CCT7 (T-complex protein 1 subunit eta) in Homo sapiens (entries 1 to 265 of 1329)

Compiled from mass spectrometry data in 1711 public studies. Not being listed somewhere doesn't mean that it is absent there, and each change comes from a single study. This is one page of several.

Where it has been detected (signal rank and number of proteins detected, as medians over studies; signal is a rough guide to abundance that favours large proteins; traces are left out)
* cultured breast cell line; no. 51 of 6900 (1 study)
* NALM-6 cells; no. 64 of 8100 (1 study)
* 293T cells (Homo sapiens with Severe acute respiratory syndrome coronavirus 2); no. 66 of 7600 (1 study)
* SiHa cells (Homo sapiens with Human papillomavirus type 16); no. 48 of 3900 (1 study)
* 1321N1 cells; no. 81 of 11000 (1 study)
* monocyte-derived mature dendritic cells (Homo sapiens with Human alphaherpesvirus 1); no. 50 of 3900 (1 study)
* OV81.2 cells; no. 69 of 7200 (1 study)
* GAMG cells; no. 68 of 7000 (2 studies, 22 to 110)
* MOLT-4 cells; no. 62 of 5600 (2 studies, 51 to 74)
* LS180 cells; no. 95 of 11000 (1 study)
* B-ALL cells; no. 40 of 1800 (1 study)
* mammary epithelial and breast cancer cell lines; no. 64 of 4300 (1 study)
* hESC-derived organoids; no. 83 of 7200 (1 study)
* 293T cells; no. 72 of 5400 (2 studies, 63 to 81)
* HEK293A cells; no. 65 of 4400 (1 study)
* ovarian clear cell carcinoma cells; no. 78 of 6100 (1 study)
* U1 cells (Homo sapiens with Human immunodeficiency virus 1); no. 82 of 6400 (1 study)
* Ewing sarcoma xenograft tumors (Homo sapiens with Mus musculus); no. 79 of 5600 (1 study)
* fibroblasts (Homo sapiens with human cytomegalovirus); no. 87 of 6600 (1 study)
* SNU-423 cells; no. 88 of 6600 (1 study)
* A673 cells; no. 84 of 5900 (2 studies, 41 to 130)
* LNCaP AI cells; no. 91 of 6700 (1 study)
* SIG-M5 cells; no. 85 of 5800 (1 study)
* C1R cells; no. 55 of 2200 (1 study)
* Hep3B2.1-7 cells; no. 95 of 6600 (1 study)
* SeAx cells; no. 69 of 3500 (1 study)
* RC-K8 cells; no. 100 of 7800 (1 study)
* iPSC-derived neuronal cells; no. 100 of 7600 (1 study)
* COR-L24 cells; no. 110 of 8500 (1 study)
* MAST109 cells; no. 110 of 8700 (1 study)
* SaOS-2 cells; no. 88 of 5400 (2 studies, 57 to 120)
* HUVEC-CS cells; no. 93 of 5900 (1 study)
* LM2 cells; no. 100 of 7400 (1 study)
* urothelial cells (Homo sapiens with BK polyomavirus); no. 110 of 7500 (1 study)
* testis; no. 78 of 3900 (2 studies, 36 to 120)
* urothelial cells; no. 110 of 7500 (1 study)
* HL-60 cells; no. 84 of 4600 (6 studies, 39 to 1100)
* KBM-7 cells; no. 110 of 7500 (1 study)
* Mast97 cells; no. 120 of 8700 (1 study)
* TEX cells; no. 100 of 6800 (1 study)
* internal thoracic artery endothelial cells; no. 70 of 3000 (1 study)
* OECM-1 cells; no. 110 of 6700 (1 study)
* oocytes; no. 57 of 1900 (1 study)
* THP-1 macrophages (Homo sapiens with Vaccinia virus); no. 110 of 7200 (1 study)
* HEL92.1.7 cells; no. 100 of 5800 (1 study)
* UM-UC-3 cells; no. 88 of 4100 (2 studies, 64 to 110)
* DKFZ-BT40 cells; no. 100 of 5600 (1 study)
* GSC456 glioblastoma stem cells; no. 120 of 7000 (1 study)
* HCT116 cells; no. 100 of 5100 (34 studies, middle half 84 to 140)
* OCI-Ly1 cells; no. 120 of 7900 (1 study)
* stem cell-derived cerebral organoids; no. 100 of 5600 (1 study)
* A549 cells (Homo sapiens with Human adenovirus C serotype 5); no. 110 of 5600 (1 study)
* H4 neuroglioma cells; no. 84 of 3500 (1 study)
* renal proximal tubular epithelial cells (Homo sapiens with BK polyomavirus); no. 120 of 7500 (1 study)
* Kasumi-1 cells; no. 96 of 4500 (3 studies, 79 to 130)
* renal proximal tubular epithelial cells; no. 120 of 7500 (1 study)
* bladder cancer cell lines; no. 100 of 4900 (1 study)
* PLB-985 cells; no. 110 of 5900 (1 study)
* iPS cells; no. 85 of 3400 (5 studies, 68 to 450)
* HPB-ALL cells; no. 84 of 3200 (1 study)
* RD cells (Homo sapiens with Enterovirus A71); no. 76 of 2600 (1 study)
* Ewing sarcoma cells; no. 130 of 7300 (1 study)
* lymphoblastoid cells; no. 90 of 3600 (2 studies, 70 to 110)
* EOL-1 cells; no. 120 of 5900 (1 study)
* HCCLM3 cells; no. 120 of 5800 (1 study)
* KG-1 cells; no. 120 of 6000 (1 study)
* Caco-2 cells (Homo sapiens with Severe acute respiratory syndrome coronavirus 2); no. 110 of 5100 (4 studies, 60 to 170)
* T-REx-293 cells; no. 130 of 7100 (2 studies, 84 to 170)
* SK-N-BE(2) cells (Homo sapiens with Human alphaherpesvirus 3); no. 110 of 5600 (1 study)
* iPSC-derived neural cells; no. 140 of 8300 (1 study)
* GP2d cells; no. 120 of 6200 (1 study)
* MKN45 cells; no. 76 of 2400 (1 study)
* Patu-T cells; no. 81 of 2800 (1 study)
* SNU-C5 cells (Homo sapiens with Escherichia coli); no. 150 of 9100 (1 study)
* LNCaP-abl cells; no. 68 of 1900 (1 study)
* kidney tubular epithelial cells; no. 150 of 9200 (1 study)
* MD55A3 cells; no. 140 of 7700 (1 study)
* WM239A cells; no. 130 of 7200 (1 study)
* A431/CCKBR cells; no. 94 of 3500 (1 study)
* OCI-AML2 cells; no. 120 of 5200 (2 studies, 77 to 150)
* MO3.13 cells; no. 69 of 1800 (4 studies, 45 to 120)
* cultured cancer cells; no. 150 of 8300 (1 study)
* Expi293F cells; no. 94 of 3400 (1 study)
* WM-266-4 cells; no. 80 of 2500 (1 study)
* placenta barrier model; no. 140 of 7000 (1 study)
* cervical squamous cell carcinoma cells; no. 130 of 6300 (1 study)
* myospheres; no. 81 of 2500 (1 study)
* HAP1 cells; no. 140 of 7000 (12 studies, middle half 84 to 160)
* SNU-C5 cells; no. 150 of 8000 (1 study)
* H1792 cells; no. 89 of 2900 (1 study)
* K562 cells; no. 130 of 5900 (24 studies, middle half 88 to 210)
* iPSC-derived cardioids; no. 110 of 4600 (1 study)
* HFFF2 cells (Homo sapiens with Human betaherpesvirus 5); no. 140 of 6800 (1 study)
* U-937 cells; no. 120 of 4900 (7 studies, 61 to 540)
* SW620 cells; no. 120 of 5000 (6 studies, 53 to 240)
* KYSE-270 cells; no. 150 of 8300 (1 study)
* urothelial tumoroids; no. 100 of 3800 (1 study)
* HEK293T cells; no. 120 of 5100 (48 studies, middle half 100 to 180)
* Jurkat cells; no. 130 of 5600 (19 studies, middle half 82 to 150)
* THP-1 cells (Homo sapiens with Semliki Forest virus); no. 120 of 4900 (1 study)
* intestinal epithelial cell monolayers; no. 130 of 5500 (1 study)
* tumor pericytes; no. 130 of 5600 (1 study)
* KCNR cells; no. 160 of 8700 (1 study)
* CHME3 cells; no. 110 of 3800 (1 study)
* NCI-H1650 cells; no. 100 of 3300 (1 study)
* A549 cells (Homo sapiens with Simian adenovirus Y25 with Severe acute respiratory syndrome coronavirus 2); no. 140 of 6400 (1 study)
* SK-N-BE(2) cells; no. 150 of 6600 (2 studies, 100 to 190)
* LS1034 cells; no. 160 of 7900 (1 study)
* ME-1 cells; no. 140 of 5800 (1 study)
* HT-1080 cells; no. 130 of 5000 (5 studies, 60 to 190)
* H9 embryonic stem cells; no. 120 of 4600 (1 study)
* A375 cells; no. 140 of 5600 (16 studies, middle half 130 to 220)
* KARPAS-45 cells; no. 110 of 3400 (1 study)
* 1BR3-hTERT cells; no. 160 of 7400 (1 study)
* MKL-1 cells (Homo sapiens with Merkel cell polyomavirus); no. 120 of 3900 (1 study)
* P12-ICHIKAWA cells; no. 110 of 3300 (1 study)
* NT2-D1 cells; no. 130 of 4800 (1 study)
* MDA-MB-231-LM2 cells; no. 140 of 5600 (1 study)
* VM-Cub-1 cells; no. 91 of 2400 (1 study)
* OCI-AML5 cells; no. 140 of 5900 (1 study)
* pericytes; no. 150 of 6500 (1 study)
* low-grade serous ovarian carcinoma cell lines; no. 140 of 5500 (1 study)
* differentiated neural progenitor cells; no. 150 of 5900 (1 study)
* LM3 cells; no. 140 of 5300 (1 study)
* Huh7 cells (Homo sapiens with Severe acute respiratory syndrome coronavirus 2); no. 150 of 5900 (2 studies, 130 to 160)
* Huh7 cells (Homo sapiens with SARS coronavirus); no. 150 of 6500 (1 study)
* MDA-MB-468 cells; no. 140 of 5600 (5 studies, 100 to 170)
* pancreatic neuroendocrine neoplasm; no. 160 of 7000 (1 study)
* cerebral organoids; no. 140 of 5400 (9 studies, middle half 87 to 300)
* NB4 cells; no. 140 of 4900 (2 studies, 130 to 150)
* germinal vesicle oocytes; no. 150 of 6000 (1 study)
* MOLT-16 cells; no. 110 of 3400 (1 study)
* WaGa cells (Homo sapiens with Merkel cell polyomavirus); no. 130 of 4200 (1 study)
* Flp-In 293 cells; no. 170 of 7700 (1 study)
* SCC13 cells; no. 130 of 4400 (1 study)
* induced pluripotent stem cells; no. 160 of 7000 (20 studies, middle half 140 to 260)
* HEK293 cells; no. 140 of 5300 (54 studies, middle half 94 to 200)
* cancer cell lines; no. 170 of 7300 (1 study)
* HPNE cells; no. 140 of 4900 (1 study)
* H1299 cells; no. 170 of 7300 (3 studies, 140 to 210)
* Caki-1 cells; no. 93 of 2200 (3 studies, 65 to 120)
* pancreatic duct-like organoids; no. 140 of 5200 (2 studies)
* LS174T cells; no. 140 of 4700 (2 studies, 130 to 140)
* HEK293 Flp-In cells; no. 180 of 8400 (1 study)
* MCF7 and T47D cells; no. 170 of 7400 (1 study)
* SF188 cells; no. 100 of 2800 (1 study)
* dermal microvascular endothelial cells; no. 160 of 6700 (2 studies, 110 to 220)
* bone marrow stromal stem cells; no. 120 of 3700 (1 study)
* QBI-293 cells; no. 170 of 7000 (1 study)
* SUM159PT cells; no. 150 of 5600 (6 studies, 140 to 490)
* CD34+ hematopoietic stem/progenitor cells; no. 170 of 7000 (1 study)
* colon cancer cells; no. 160 of 6100 (1 study)
* enteroids; no. 160 of 6300 (1 study)
* reticulocytes; no. 70 of 1200 (1 study)
* PL-21 cells; no. 160 of 5700 (1 study)
* PC-3 and PC-3M cells; no. 110 of 2600 (1 study)
* U2OS cells; no. 140 of 4800 (20 studies, middle half 110 to 200)
* KG-1a cells; no. 160 of 6000 (1 study)
* SW480 cells; no. 170 of 6500 (9 studies, middle half 100 to 240)
* iPSC-derived astrocytes (Homo sapiens with JC polyomavirus); no. 180 of 7600 (1 study)
* SKOV3-IP1 cells; no. 170 of 6300 (1 study)
* OKF6/TERT1 cells; no. 140 of 4100 (1 study)
* urothelial tumor cells; no. 130 of 3700 (1 study)
* RKO cells; no. 150 of 5200 (9 studies, middle half 130 to 290)
* HBEC3-KT cells; no. 140 of 4600 (1 study)
* NB1 cells; no. 190 of 8300 (2 studies, 69 to 320)
* UT-7 cells; no. 160 of 5900 (1 study)
* SH-SY5Y cells; no. 180 of 7100 (16 studies, middle half 120 to 220)
* THP-1 cells; no. 140 of 4400 (20 studies, middle half 130 to 240)
* MOLM-13 cells; no. 150 of 4800 (4 studies, 110 to 320)
* SK-MEL-28 cells; no. 180 of 7000 (2 studies, 120 to 240)
* embryoid bodies; no. 180 of 7200 (1 study)
* induced neurons; no. 160 of 5900 (5 studies, 82 to 240)
* WPMY-1 cells; no. 120 of 3100 (1 study)
* JeKo-1 cells; no. 160 of 5500 (1 study)
* D283 Med cells; no. 210 of 9600 (1 study)
* LN-229 cells; no. 96 of 2000 (2 studies, 78 to 120)
* RS4;11 cells; no. 170 of 5800 (1 study)
* 2102Ep cells; no. 120 of 3200 (1 study)
* A549-ACE2 cells; no. 160 of 5700 (3 studies, 110 to 270)
* CHLA-266 cells; no. 110 of 2700 (1 study)
* 2-cell embryo; no. 170 of 6100 (1 study)
* bone marrow reticulocytes; no. 91 of 1700 (1 study)
* SET-2 cells; no. 170 of 5900 (1 study)
* VL-17A cells; no. 170 of 6100 (1 study)
* PEER cells; no. 130 of 3400 (1 study)
* Calu-3 cells (Homo sapiens with Severe acute respiratory syndrome coronavirus 2); no. 190 of 7400 (4 studies, 86 to 220)
* Calu-3 cells; no. 190 of 7400 (2 studies, 180 to 200)
* cortical organoids; no. 150 of 4800 (5 studies, 63 to 200)
* A549-hACE2 cells; no. 180 of 6700 (1 study)
* SEM cells; no. 200 of 8100 (1 study)
* A549-hACE2 cells (Homo sapiens with Severe acute respiratory syndrome coronavirus 2); no. 180 of 6700 (1 study)
* embryonic stem cells; no. 190 of 7100 (6 studies, 23 to 320)
* triple-negative breast cancer cells; no. 110 of 2300 (1 study)
* retinal pigment epithelium; no. 190 of 7100 (1 study)
* DLD-1 cells; no. 140 of 3800 (9 studies, middle half 88 to 250)
* gastric cancer cell lines; no. 200 of 7500 (1 study)
* NCI-H2030 cells; no. 170 of 5600 (2 studies, 120 to 220)
* TT cells; no. 200 of 8100 (1 study)
* Ramos cells; no. 150 of 4500 (5 studies, 54 to 220)
* MKN cells; no. 110 of 2200 (1 study)
* LUHMES cells; no. 160 of 4700 (2 studies, 140 to 170)
* iPSC-derived cardiac cells; no. 190 of 6800 (1 study)
* PSN1 cells; no. 220 of 8900 (1 study)
* NCH82 cells; no. 120 of 2600 (1 study)
* epithelial cells; no. 120 of 2900 (1 study)
* DAOY cells; no. 180 of 5900 (2 studies, 140 to 220)
* 92-1 cells; no. 120 of 2900 (1 study)
* hippocampal graft (Homo sapiens with Mus musculus); no. 200 of 7600 (1 study)
* SKM-1 cells; no. 180 of 6000 (1 study)
* A431 cells; no. 180 of 6200 (4 studies, 87 to 220)
* JJN-3 cells; no. 210 of 8400 (1 study)
* MV4-11 cells; no. 190 of 6300 (6 studies, 110 to 410)
* THP-1 cells (Homo sapiens with Mycobacterium marinum); no. 130 of 3100 (1 study)
* HFFF-TERT fibroblasts (Homo sapiens with Human betaherpesvirus 5); no. 200 of 7000 (2 studies, 110 to 280)
* HFFF-TERT fibroblasts; no. 190 of 6900 (2 studies, 140 to 250)
* HFFF-TERT fibroblasts (Homo sapiens with Vaccinia virus); no. 200 of 6900 (2 studies, 140 to 240)
* SD-1 cells; no. 180 of 5700 (1 study)
* NCI-H838 cells; no. 130 of 3100 (1 study)
* A549 cells (Homo sapiens with Influenza A virus); no. 200 of 7100 (4 studies, 170 to 410)
* hTERT RPE-1 cells; no. 200 of 7100 (3 studies, 83 to 300)
* limbal epithelial stem cells; no. 150 of 4100 (1 study)
* BT-549 cells; no. 180 of 5900 (4 studies, 80 to 420)
* RD cells; no. 210 of 7700 (2 studies, 120 to 300)
* SUP-T1 cells; no. 120 of 2700 (2 studies, 78 to 170)
* SUIT-2 cells; no. 110 of 2300 (2 studies, 80 to 150)
* organotypic epidermis; no. 200 of 6700 (1 study)
* SK-BR-3 cells; no. 180 of 5600 (3 studies, 110 to 790)
* endothelial cells; no. 120 of 2700 (2 studies, 88 to 160)
* lymphoma cell lines; no. 230 of 9100 (1 study)
* neuroepithelial stem cells; no. 140 of 3200 (1 study)
* C-33 A cells; no. 89 of 1400 (1 study)
* Huh1 cells; no. 190 of 5900 (2 studies, 100 to 270)
* cortical plate; no. 120 of 2600 (1 study)
* pericytes (Homo sapiens with Human immunodeficiency virus 1 with Severe acute respiratory syndrome coronavirus 2); no. 200 of 6500 (1 study)
* giant cell tumor of bone cells; no. 210 of 7000 (1 study)
* NBL-S cells; no. 150 of 3900 (1 study)
* osteosarcoma cells; no. 210 of 7100 (1 study)
* DKFZ-BT66 cells; no. 190 of 5700 (1 study)
* HFFF-TERT fibroblasts (Homo sapiens with human cytomegalovirus); no. 190 of 5800 (1 study)
* 22Rv1 cells; no. 180 of 5100 (9 studies, middle half 150 to 190)
* OSU-CLL cells; no. 72 of 840 (1 study)
* OCI-AML3 cells; no. 160 of 4300 (3 studies, 150 to 170)
* brainstem organoids; no. 140 of 3000 (1 study)
* MIA PaCa-2 cells; no. 180 of 5100 (13 studies, middle half 140 to 230)
* Panc 10.05 cells; no. 190 of 5500 (1 study)
* SW1710 cells; no. 130 of 2500 (1 study)
* NCI-H1568 cells; no. 210 of 7200 (1 study)
* ECRF24 cells; no. 150 of 3300 (1 study)
* SK-MEL-147 cells; no. 230 of 8000 (1 study)
* tumor; no. 200 of 6200 (1 study)
* luminal progenitor cells; no. 200 of 5800 (1 study)
* A549-ACE2 cells (Homo sapiens with Severe acute respiratory syndrome coronavirus 2); no. 190 of 5700 (3 studies, 120 to 260)
* NCI-H660 cells; no. 250 of 9500 (1 study)
* THP-1 macrophages; no. 160 of 4000 (10 studies, middle half 130 to 240)
* BT12 cells; no. 120 of 2400 (1 study)
* ALL-SIL cells; no. 150 of 3300 (1 study)
* breast cell lines; no. 130 of 2300 (1 study)
* AC16 cells (Homo sapiens with Severe acute respiratory syndrome coronavirus 2); no. 170 of 4400 (1 study)
* U251 cells; no. 190 of 5400 (3 studies, 130 to 230)
* MelJuSo cells; no. 190 of 5000 (2 studies, 130 to 240)
* ACHN cells; no. 150 of 3400 (1 study)
* LPS141 cells; no. 210 of 6600 (1 study)
* hCMEC/D3 cells; no. 190 of 5500 (2 studies, 62 to 330)
* OPM-2 cells; no. 240 of 8100 (1 study)